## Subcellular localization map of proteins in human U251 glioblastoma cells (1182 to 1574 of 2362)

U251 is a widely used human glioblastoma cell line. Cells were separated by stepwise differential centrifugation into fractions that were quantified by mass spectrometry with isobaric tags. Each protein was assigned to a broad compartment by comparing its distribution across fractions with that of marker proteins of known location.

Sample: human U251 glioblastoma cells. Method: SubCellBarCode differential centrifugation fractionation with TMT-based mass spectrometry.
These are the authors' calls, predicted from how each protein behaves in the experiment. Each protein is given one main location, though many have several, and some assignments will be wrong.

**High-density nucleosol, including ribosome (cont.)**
- RBM3 (RNA-binding protein 3)
- RBM42 (RNA-binding protein 42)
- RBM47 (RNA-binding protein 47)
- RBM7 (RNA-binding protein 7)
- RBMS1 (RNA-binding motif, single-stranded-interacting protein 1)
- RBMX2 (RNA-binding motif protein, X-linked 2)
- RC3H2 (Roquin-2)
- RECQL5 (ATP-dependent DNA helicase Q5)
- REEP6 (Receptor expression-enhancing protein 6)
- REST (RE1-silencing transcription factor)
- RFC1 (Replication factor C subunit 1)
- RFC3 (Replication factor C subunit 3)
- RNF2 (E3 ubiquitin-protein ligase RING2)
- RNPC3 (RNA-binding region-containing protein 3)
- RPL10 (Large ribosomal subunit protein uL16)
- RPL10A (Large ribosomal subunit protein uL1)
- RPL11 (Large ribosomal subunit protein uL5)
- RPL12 (Large ribosomal subunit protein uL11)
- RPL13 (Large ribosomal subunit protein eL13)
- RPL13A (Large ribosomal subunit protein uL13)
- RPL14 (Large ribosomal subunit protein eL14)
- RPL15 (Large ribosomal subunit protein eL15)
- RPL18 (Large ribosomal subunit protein eL18)
- RPL18A (Large ribosomal subunit protein eL20)
- RPL19 (Large ribosomal subunit protein eL19)
- RPL21 (Large ribosomal subunit protein eL21)
- RPL22 (Large ribosomal subunit protein eL22)
- RPL23A (Large ribosomal subunit protein uL23)
- RPL24 (Large ribosomal subunit protein eL24)
- RPL26 (Large ribosomal subunit protein uL24)
- RPL27 (Large ribosomal subunit protein eL27)
- RPL27A (Large ribosomal subunit protein uL15)
- RPL28 (Large ribosomal subunit protein eL28)
- RPL29 (Large ribosomal subunit protein eL29)
- RPL3 (Large ribosomal subunit protein uL3)
- RPL30 (Large ribosomal subunit protein eL30)
- RPL31 (Large ribosomal subunit protein eL31)
- RPL32 (Large ribosomal subunit protein eL32)
- RPL34 (Large ribosomal subunit protein eL34)
- RPL35 (Large ribosomal subunit protein uL29)
- RPL35A (Large ribosomal subunit protein eL33)
- RPL36 (Large ribosomal subunit protein eL36)
- RPL36AL (Ribosomal protein eL42-like)
- RPL37 (Large ribosomal subunit protein eL37)
- RPL37A (Large ribosomal subunit protein eL43)
- RPL3L (Ribosomal protein uL3-like)
- RPL4 (Large ribosomal subunit protein uL4)
- RPL5 (Large ribosomal subunit protein uL18)
- RPL6 (Large ribosomal subunit protein eL6)
- RPL7 (Large ribosomal subunit protein uL30)
- RPL7A (Large ribosomal subunit protein eL8)
- RPL8 (Large ribosomal subunit protein uL2)
- RPLP0 (Large ribosomal subunit protein uL10)
- RPLP1 (Large ribosomal subunit protein P1)
- RPLP2 (Large ribosomal subunit protein P2)
- RPP14 (Ribonuclease P protein subunit p14)
- RPP21 (Ribonuclease P protein subunit p21)
- RPP25L (Ribonuclease P protein subunit p25-like protein)
- RPP30 (Ribonuclease P protein subunit p30)
- RPP40 (Ribonuclease P protein subunit p40)
- RPS10 (Small ribosomal subunit protein eS10)
- RPS11 (Small ribosomal subunit protein uS17)
- RPS12 (Small ribosomal subunit protein eS12)
- RPS13 (Small ribosomal subunit protein uS15)
- RPS14 (Small ribosomal subunit protein uS11)
- RPS15 (Small ribosomal subunit protein uS19)
- RPS16 (Small ribosomal subunit protein uS9)
- RPS18 (Small ribosomal subunit protein uS13)
- RPS19 (Small ribosomal subunit protein eS19)
- RPS2 (Small ribosomal subunit protein uS5)
- RPS20 (Small ribosomal subunit protein uS10)
- RPS23 (Small ribosomal subunit protein uS12)
- RPS24 (Small ribosomal subunit protein eS24)
- RPS25 (Small ribosomal subunit protein eS25)
- RPS27A (Ubiquitin-ribosomal protein eS31 fusion protein)
- RPS28 (Small ribosomal subunit protein eS28)
- RPS29 (Small ribosomal subunit protein uS14)
- RPS3 (Small ribosomal subunit protein uS3)
- RPS3A (Small ribosomal subunit protein eS1)
- RPS5 (Small ribosomal subunit protein uS7)
- RPS6 (Small ribosomal subunit protein eS6)
- RPS7 (Small ribosomal subunit protein eS7)
- RPS8 (Small ribosomal subunit protein eS8)
- RSBN1 (Lysine-specific demethylase 9)
- RSBN1L (Lysine-specific demethylase RSBN1L)
- SAP130 (Histone deacetylase complex subunit SAP130)
- SAP30 (Histone deacetylase complex subunit SAP30)
- SAP30L (Histone deacetylase complex subunit SAP30L)
- SART1 (U4/U6.U5 tri-snRNP-associated protein 1)
- SCMH1 (Polycomb protein SCMH1)
- SECISBP2 (Selenocysteine insertion sequence-binding protein 2)
- SHPRH (E3 ubiquitin-protein ligase SHPRH)
- SIGMAR1 (Sigma non-opioid intracellular receptor 1)
- SIN3A (Paired amphipathic helix protein Sin3a)
- SIN3B (Paired amphipathic helix protein Sin3b)
- SNRNP200 (U5 small nuclear ribonucleoprotein 200 kDa helicase)
- SNRNP27 (U4/U6.U5 small nuclear ribonucleoprotein 27 kDa protein)
- SNRNP35 (U11/U12 small nuclear ribonucleoprotein 35 kDa protein)
- SNRNP40 (U5 small nuclear ribonucleoprotein 40 kDa protein)
- SP110 (Sp110 nuclear body protein)
- SPATS2 (Spermatogenesis-associated serine-rich protein 2)
- SPATS2L (SPATS2-like protein)
- SPTY2D1 (Protein SPT2 homolog)
- SRBD1 (S1 RNA-binding domain-containing protein 1)
- SRPK1 (SRSF protein kinase 1)
- SRPK2 (SRSF protein kinase 2)
- SRSF1 (Serine/arginine-rich splicing factor 1)
- SRSF3 (Serine/arginine-rich splicing factor 3)
- SRSF4 (Serine/arginine-rich splicing factor 4)
- SRSF5 (Serine/arginine-rich splicing factor 5)
- SRSF6 (Serine/arginine-rich splicing factor 6)
- STAU1 (Double-stranded RNA-binding protein Staufen homolog 1)
- STAU2 (Double-stranded RNA-binding protein Staufen homolog 2)
- SUDS3 (Sin3 histone deacetylase corepressor complex component SDS3)
- SUPT20H (Transcription factor SPT20 homolog)
- SUPT3H (Transcription initiation protein SPT3 homolog)
- SUPT7L (STAGA complex 65 subunit gamma)
- SYNCRIP (Heterogeneous nuclear ribonucleoprotein Q)
- TADA1 (Transcriptional adapter 1)
- TADA2B (Transcriptional adapter 2-beta)
- TAF10 (Transcription initiation factor TFIID subunit 10)
- TAF1A (TATA box-binding protein-associated factor RNA polymerase I subunit A)
- TAF1B (TATA box-binding protein-associated factor RNA polymerase I subunit B)
- TAF1C (TATA box-binding protein-associated factor RNA polymerase I subunit C)
- TAF1D (TATA box-binding protein-associated factor RNA polymerase I subunit D)
- TAF5L (TAF5-like RNA polymerase II p300/CBP-associated factor-associated factor 65 kDa subunit 5L)
- TAF6L (TAF6-like RNA polymerase II p300/CBP-associated factor-associated factor 65 kDa subunit 6L)
- TAF9B (Transcription initiation factor TFIID subunit 9B)
- TARBP2 (RISC-loading complex subunit TARBP2)
- TCEANC2 (Transcription elongation factor A N-terminal and central domain-containing protein 2)
- TCTN3 (Tectonic-3) [annotated in UniProt as membrane]
- TDRD3 (Tudor domain-containing protein 3)
- TFPT (TCF3 fusion partner)
- THAP11 (THAP domain-containing protein 11)
- THOC1 (THO complex subunit 1)
- THOC2 (THO complex subunit 2)
- THOC5 (THO complex subunit 5)
- THOC6 (THO complex subunit 6)
- THOC7 (THO complex subunit 7)
- THRAP3 (Thyroid hormone receptor-associated protein 3)
- TIGD5 (Tigger transposable element-derived protein 5)
- TM7SF3 (Transmembrane 7 superfamily member 3) [annotated in UniProt as cell membrane]
- TMEM33 (Transmembrane protein 33)
- TNRC6B (Trinucleotide repeat-containing gene 6B protein)
- TOP1 (DNA topoisomerase 1)
- TOP3B (DNA topoisomerase 3-beta-1)
- TPGS1 (Tubulin polyglutamylase complex subunit 1)
- TPP2 (Tripeptidyl-peptidase 2)
- TRIM27 (Zinc finger protein RFP)
- TRIM56 (E3 ubiquitin-protein ligase TRIM56)
- TRIP12 (E3 ubiquitin-protein ligase TRIP12)
- TRMT1L (tRNA (guanine(27)-N(2))-dimethyltransferase)
- TRMT2A (tRNA (uracil-5-)-methyltransferase homolog A)
- TRMT6 (tRNA (adenine(58)-N(1))-methyltransferase non-catalytic subunit TRM6)
- TRMT61A (tRNA (adenine(58)-N(1))-methyltransferase catalytic subunit TRMT61A)
- TRO (Trophinin)
- TRRAP (Transformation/transcription domain-associated protein)
- TSPYL1 (Testis-specific Y-encoded-like protein 1)
- TXNL4A (Thioredoxin-like protein 4A)
- UPF1 (Regulator of nonsense transcripts 1)
- UPF3B (Regulator of nonsense transcripts 3B)
- USP39 (Ubiquitin carboxyl-terminal hydrolase 39)
- UTP23 (rRNA-processing protein UTP23 homolog)
- WDR24 (GATOR2 complex protein WDR24) [annotated in UniProt as lysosome]
- WDR25 (WD repeat-containing protein 25)
- WDR5 (WD repeat-containing protein 5)
- WDR76 (WD repeat-containing protein 76)
- WRN (Bifunctional 3'-5' exonuclease/ATP-dependent helicase WRN)
- YBX1 (Y-box-binding protein 1)
- YBX3 (Y-box-binding protein 3)
- YTHDC1 (YTH domain-containing protein 1)
- YTHDC2 (3'-5' RNA helicase YTHDC2)
- YY1AP1 (YY1-associated protein 1)
- ZBTB21 (Zinc finger and BTB domain-containing protein 21)
- ZBTB24 (Zinc finger and BTB domain-containing protein 24)
- ZBTB48 (Zinc finger and BTB domain-containing protein 48)
- ZBTB7A (Zinc finger and BTB domain-containing protein 7A)
- ZC3H10 (Zinc finger CCCH domain-containing protein 10)
- ZC3H4 (Zinc finger CCCH domain-containing protein 4)
- ZC3H6 (Zinc finger CCCH domain-containing protein 6)
- ZC3H7B (Zinc finger CCCH domain-containing protein 7B)
- ZC3H8 (Zinc finger CCCH domain-containing protein 8)
- ZCCHC17 (Zinc finger CCHC domain-containing protein 17)
- ZCCHC3 (Zinc finger CCHC domain-containing protein 3)
- ZCCHC4 (rRNA N(6)-adenosine-methyltransferase ZCCHC4)
- ZCCHC8 (Zinc finger CCHC domain-containing protein 8)
- ZCRB1 (Zinc finger CCHC-type and RNA-binding motif-containing protein 1)
- ZFAT (Zinc finger protein ZFAT)
- ZFC3H1 (Zinc finger C3H1 domain-containing protein)
- ZFP64 (Zinc finger protein 64)
- ZKSCAN8 (Zinc finger protein with KRAB and SCAN domains 8)
- ZMAT5 (Zinc finger matrin-type protein 5)
- ZMYND8 (MYND-type zinc finger-containing chromatin reader ZMYND8)
- ZNF101 (Zinc finger protein 101)
- ZNF121 (Zinc finger protein 121)
- ZNF142 (Zinc finger protein 142)
- ZNF184 (Zinc finger protein 184)
- ZNF189 (Zinc finger protein 189)
- ZNF22 (Zinc finger protein 22)
- ZNF274 (Neurotrophin receptor-interacting factor homolog)
- ZNF276 (Zinc finger protein 276)
- ZNF28 (Zinc finger protein 28)
- ZNF304 (Zinc finger protein 304)
- ZNF317 (Zinc finger protein 317)
- ZNF335 (Zinc finger protein 335)
- ZNF346 (Zinc finger protein 346)
- ZNF358 (Zinc finger protein 358)
- ZNF385A (Zinc finger protein 385A)
- ZNF407 (Zinc finger protein 407)
- ZNF449 (Zinc finger protein 449)
- ZNF48 (Zinc finger protein 48)
- ZNF574 (Zinc finger protein 574)
- ZNF584 (Zinc finger protein 584)
- ZNF592 (Zinc finger protein 592)
- ZNF593 (Zinc finger protein 593)
- ZNF629 (Zinc finger protein 629)
- ZNF652 (Zinc finger protein 652)
- ZNF672 (Zinc finger protein 672)
- ZNF687 (Zinc finger protein 687)
- ZNF689 (Zinc finger protein 689)
- ZNF7 (Zinc finger protein 7)
- ZNF746 (Zinc finger protein 746)
- ZNF768 (Zinc finger protein 768)
- ZNF770 (Zinc finger protein 770)
- ZNF771 (Zinc finger protein 771)
- ZNF777 (Zinc finger protein 777)
- ZNF787 (Zinc finger protein 787)
- ZNHIT3 (Zinc finger HIT domain-containing protein 3)
- ZNHIT6 (Box C/D snoRNA protein 1)
- ZSCAN21 (Zinc finger and SCAN domain-containing protein 21)
- ZSCAN25 (Zinc finger and SCAN domain-containing protein 25)
- ZSCAN29 (Zinc finger and SCAN domain-containing protein 29)
- ZXDC (Zinc finger protein ZXDC)

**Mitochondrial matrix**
- AARS2 (Alanine--tRNA ligase, mitochondrial)
- ACAD10 (Acyl-CoA dehydrogenase family member 10)
- ACADVL (Very long-chain specific acyl-CoA dehydrogenase, mitochondrial)
- ACOT9 (Acyl-coenzyme A thioesterase 9, mitochondrial)
- ACSF2 (Medium-chain acyl-CoA ligase ACSF2, mitochondrial)
- AK3 (GTP:AMP phosphotransferase AK3, mitochondrial)
- AK4 (Adenylate kinase 4, mitochondrial)
- ALDH18A1 (Delta-1-pyrroline-5-carboxylate synthase)
- ALDH1L2 (Mitochondrial 10-formyltetrahydrofolate dehydrogenase)
- AMOTL1 (Angiomotin-like protein 1) [annotated in UniProt as cell junction and tight junction]
- ANKRD26 (Ankyrin repeat domain-containing protein 26)
- ARHGAP21 (Rho GTPase-activating protein 21) [annotated in UniProt as Golgi and cell junction]
- ARID3B (AT-rich interactive domain-containing protein 3B) [annotated in UniProt as nucleus]
- ATPAF1 (ATP synthase mitochondrial F1 complex assembly factor 1)
- ATPAF2 (ATP synthase mitochondrial F1 complex assembly factor 2)
- BCKDK (Branched-chain alpha-ketoacid dehydrogenase kinase)
- C1QBP (Complement component 1 Q subcomponent-binding protein, mitochondrial)
- C1orf226 (Uncharacterized protein C1orf226)
- CBR4 (3-oxoacyl-[acyl-carrier-protein] reductase)
- CDK5RAP1 (Mitochondrial tRNA methylthiotransferase CDK5RAP1)
- CHCHD2 (Coiled-coil-helix-coiled-coil-helix domain-containing protein 2)
- CLPX (ATP-dependent clpX-like chaperone, mitochondrial)
- CMC4 (Cx9C motif-containing protein 4)
- COQ9 (Ubiquinone biosynthesis protein COQ9, mitochondrial)
- COX19 (Cytochrome c oxidase assembly protein COX19)
- CPT2 (Carnitine O-palmitoyltransferase 2, mitochondrial)
- DLG5 (Disks large homolog 5) [annotated in UniProt as cell junction and cell membrane]
- DNAJC15 (DnaJ homolog subfamily C member 15)
- ETFA (Electron transfer flavoprotein subunit alpha, mitochondrial)
- EXO1 (Exonuclease 1) [annotated in UniProt as nucleus]
- FASTKD1 (FAST kinase domain-containing protein 1, mitochondrial)
- FASTKD2 (FAST kinase domain-containing protein 2, mitochondrial)
- FASTKD5 (FAST kinase domain-containing protein 5, mitochondrial)
- FDXR (NADPH:adrenodoxin oxidoreductase, mitochondrial)
- FECH (Ferrochelatase, mitochondrial)
- GCAT (2-amino-3-ketobutyrate coenzyme A ligase, mitochondrial)
- GCSH (Glycine cleavage system H protein, mitochondrial)
- GEN1 (Flap endonuclease GEN homolog 1) [annotated in UniProt as nucleus]
- GFM2 (Ribosome-releasing factor 2, mitochondrial)
- GLS (Glutaminase kidney isoform, mitochondrial)
- GPT2 (Alanine aminotransferase 2)
- GRPEL1 (GrpE protein homolog 1, mitochondrial)
- GRPEL2 (GrpE protein homolog 2, mitochondrial)
- HIP1 (Huntingtin-interacting protein 1) [annotated in UniProt as cytoplasm and nucleus]
- HSD17B10 (3-hydroxyacyl-CoA dehydrogenase type-2)
- HSDL2 (Hydroxysteroid dehydrogenase-like protein 2)
- HSPA9 (Stress-70 protein, mitochondrial)
- HSPD1 (60 kDa heat shock protein, mitochondrial)
- HSPE1 (10 kDa heat shock protein, mitochondrial)
- IBA57 (Iron-sulfur cluster assembly factor IBA57, mitochondrial)
- IDH3G (Isocitrate dehydrogenase [NAD] subunit gamma, mitochondrial)
- ISCU (Iron-sulfur cluster assembly enzyme ISCU)
- KIAA1671 (Uncharacterized protein KIAA1671)
- KIF14 (Kinesin-like protein KIF14) [annotated in UniProt as nucleus and cytoplasm]
- KIF23 (Kinesin-like protein KIF23) [annotated in UniProt as nucleus and cytoplasm]
- L2HGDH (L-2-hydroxyglutarate dehydrogenase, mitochondrial)
- LIAS (Lipoyl synthase, mitochondrial)
- LIN7A (Protein lin-7 homolog A) [annotated in UniProt as cell membrane and basolateral cell membrane]
- LIPT1 (Lipoyl amidotransferase LIPT1, mitochondrial)
- LMO7 (LIM domain only protein 7)
- LONP1 (Lon protease homolog, mitochondrial)
- LRPPRC (Leucine-rich PPR motif-containing protein, mitochondrial)
- LYRM7 (Complex III assembly factor LYRM7)
- LZTS2 (Leucine zipper putative tumor suppressor 2) [annotated in UniProt as cytoplasm and cytoskeleton]
- MACROD1 (ADP-ribose glycohydrolase MACROD1) [annotated in UniProt as nucleus]
- MARS2 (Methionine--tRNA ligase, mitochondrial)
- METTL15 (12S rRNA N(4)-cytidine methyltransferase METTL15)
- MGME1 (Mitochondrial genome maintenance exonuclease 1)
- MIPEP (Mitochondrial intermediate peptidase)
- MMAB (Corrinoid adenosyltransferase MMAB)
- MPRIP (Myosin phosphatase Rho-interacting protein) [annotated in UniProt as cytoplasm and cytoskeleton]
- MRRF (Ribosome-recycling factor, mitochondrial)
- MTG2 (Mitochondrial ribosome-associated GTPase 2)
- MTHFD1L (Monofunctional C1-tetrahydrofolate synthase, mitochondrial)
- MTIF2 (Translation initiation factor IF-2, mitochondrial)
- MTO1 (5-taurinomethyluridine-[tRNA] synthase subunit MTO1, mitochondrial)
- MYO18A (Unconventional myosin-XVIIIa) [annotated in UniProt as Golgi and cytoplasm]
- NADK2 (NAD kinase 2, mitochondrial)
- NDUFAB1 (Acyl carrier protein, mitochondrial)
- NDUFAF7 (Protein arginine methyltransferase NDUFAF7, mitochondrial)
- NF2 (Merlin) [annotated in UniProt as cell projection and filopodium membrane]
- NFU1 (NFU1 iron-sulfur cluster scaffold homolog, mitochondrial)
- NR2C2 (Nuclear receptor subfamily 2 group C member 2) [annotated in UniProt as nucleus]
- NSUN3 (tRNA (cytosine(34)-C(5))-methyltransferase, mitochondrial)
- NUBPL (Iron-sulfur cluster transfer protein NUBPL)
- OSGEPL1 (tRNA N6-adenosine threonylcarbamoyltransferase, mitochondrial)
- OXNAD1 (Oxidoreductase NAD-binding domain-containing protein 1)
- PDK1 ([Pyruvate dehydrogenase (acetyl-transferring)] kinase isozyme 1, mitochondrial)
- PDK2 ([Pyruvate dehydrogenase (acetyl-transferring)] kinase isozyme 2, mitochondrial)
- PDK3 ([Pyruvate dehydrogenase (acetyl-transferring)] kinase isozyme 3, mitochondrial)
- PDP2 ([Pyruvate dehydrogenase [acetyl-transferring]]-phosphatase 2, mitochondrial)
- PDSS1 (All trans-polyprenyl-diphosphate synthase PDSS1)
- PDSS2 (All trans-polyprenyl-diphosphate synthase PDSS2)
- PHLDB2 (Pleckstrin homology-like domain family B member 2) [annotated in UniProt as cytoplasm and cell cortex]
- PLEKHG3 (Pleckstrin homology domain-containing family G member 3) [annotated in UniProt as cytoplasm and cytoskeleton]
- PPTC7 (Protein phosphatase PTC7 homolog)
- PTCD2 (Pentatricopeptide repeat-containing protein 2, mitochondrial)
- PTGES2 (Prostaglandin E synthase 2) [annotated in UniProt as Golgi and cytoplasm]
- PYCR1 (Pyrroline-5-carboxylate reductase 1, mitochondrial)
- PYCR2 (Pyrroline-5-carboxylate reductase 2)
- QRSL1 (Glutamyl-tRNA(Gln) amidotransferase subunit A, mitochondrial)
- RACGAP1 (Rac GTPase-activating protein 1) [annotated in UniProt as nucleus and cytoplasm]
- RARS2 (Probable arginine--tRNA ligase, mitochondrial)
- RAVER1 (Ribonucleoprotein PTB-binding 1) [annotated in UniProt as nucleus and cytoplasm]
- RBFA (Putative ribosome-binding factor A, mitochondrial)
- RBM23 (Probable RNA-binding protein 23) [annotated in UniProt as nucleus]
- RSAD1 (Radical S-adenosyl methionine domain-containing protein 1, mitochondrial)
- SDR39U1 (Epimerase family protein SDR39U1)
- SIPA1L2 (Signal-induced proliferation-associated 1-like protein 2)
- SIPA1L3 (Signal-induced proliferation-associated 1-like protein 3) [annotated in UniProt as apical cell membrane]
- SPRYD4 (SPRY domain-containing protein 4)
- SSBP1 (Single-stranded DNA-binding protein, mitochondrial)
- SUCLA2 (Succinate--CoA ligase [ADP-forming] subunit beta, mitochondrial)
- SUPV3L1 (ATP-dependent RNA helicase SUPV3L1, mitochondrial)
- TAMM41 (Phosphatidate cytidylyltransferase, mitochondrial)
- TARS2 (Threonine--tRNA ligase, mitochondrial)
- TBRG4 (FAST kinase domain-containing protein 4)
- TBX2 (T-box transcription factor TBX2) [annotated in UniProt as nucleus]
- TCAIM (T-cell activation inhibitor, mitochondrial)
- TFB2M (Dimethyladenosine transferase 2, mitochondrial)
- THEM4 (Acyl-coenzyme A thioesterase THEM4)
- TPRN (Taperin) [annotated in UniProt as cell projection and stereocilium]
- TRAP1 (Heat shock protein 75 kDa, mitochondrial)
- TRMT10C (tRNA methyltransferase 10 homolog C)
- TRMT2B (tRNA (uracil-5-)-methyltransferase homolog B)
- TSFM (Elongation factor Ts, mitochondrial)
- TTC19 (Tetratricopeptide repeat protein 19, mitochondrial)
- TUFM (Elongation factor Tu, mitochondrial)
- TXN2 (Thioredoxin, mitochondrial)
- TXNRD2 (Thioredoxin reductase 2, mitochondrial)
- USP54 (Ubiquitin carboxyl-terminal hydrolase 54)
- UTRN (Utrophin) [annotated in UniProt as postsynaptic cell membrane and cytoplasm]
- VWA8 (von Willebrand factor A domain-containing protein 8)
- WARS2 (Tryptophan--tRNA ligase, mitochondrial)
- YBEY (Endoribonuclease YbeY) [annotated in UniProt as nucleus]
- ZKSCAN1 (Zinc finger protein with KRAB and SCAN domains 1) [annotated in UniProt as nucleus]

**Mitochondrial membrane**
- ABCB10 (ATP-binding cassette sub-family B member 10, mitochondrial)
- ABCB7 (Iron-sulfur clusters transporter ABCB7, mitochondrial)
- ABCB8 (Mitochondrial potassium channel ATP-binding subunit)
- ACAD9 (Complex I assembly factor ACAD9, mitochondrial)
- ADCK1 (AarF domain-containing protein kinase 1)
- ADCK5 (Uncharacterized aarF domain-containing protein kinase 5) [annotated in UniProt as membrane]
- AFG3L2 (Mitochondrial inner membrane m-AAA protease component AFG3L2)
- AGK (Acylglycerol kinase, mitochondrial)
- AGPAT5 (1-acyl-sn-glycerol-3-phosphate acyltransferase epsilon)
- AIFM1 (Apoptosis-inducing factor 1, mitochondrial)
- AKAP1 (A-kinase anchor protein 1, mitochondrial)
- APOO (MICOS complex subunit MIC26)
- APOOL (MICOS complex subunit MIC27)
- ARMC10 (Armadillo repeat-containing protein 10)
- ARMCX3 (Armadillo repeat-containing X-linked protein 3)
- ATAD1 (Outer mitochondrial transmembrane helix translocase)
- ATAD3A (ATPase family AAA domain-containing protein 3A)
- ATAD3B (ATPase family AAA domain-containing protein 3B)
- BAD (Bcl2-associated agonist of cell death)
- BAK1 (Bcl-2 homologous antagonist/killer)
- BCL2L13 (Bcl-2-like protein 13)
- BCS1L (Mitochondrial chaperone BCS1)
- BDH1 (D-beta-hydroxybutyrate dehydrogenase, mitochondrial)
- BNIP3 (BCL2/adenovirus E1B 19 kDa protein-interacting protein 3)